== Leucine rich repeat containing 17 (LRRC17) in Chlorocebus sabaeus ==

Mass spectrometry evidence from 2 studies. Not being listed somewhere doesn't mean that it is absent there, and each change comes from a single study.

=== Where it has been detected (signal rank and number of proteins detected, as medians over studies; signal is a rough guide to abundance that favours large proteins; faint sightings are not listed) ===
* Vero E6 cells — rank 2700 of 4000 (1 study)
* Vero E6 cells (Chlorocebus sabaeus with Severe acute respiratory syndrome coronavirus 2) — rank 2900 of 4300 (1 study)

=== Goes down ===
* SARS-CoV-2 infection (24 h) vs mock — Vero E6 African green monkey kidney cells — 2.9-fold (n=3)